LOC100805156 (CTLH domain-containing protein), Glycine max

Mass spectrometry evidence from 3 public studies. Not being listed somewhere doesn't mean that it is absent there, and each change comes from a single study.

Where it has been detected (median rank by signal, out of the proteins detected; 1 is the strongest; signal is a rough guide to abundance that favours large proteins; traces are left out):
root: #2200 of 5500 (1 study)
radicle: #1800 of 3100 (1 study)
leaf: #4200 of 7200 (1 study)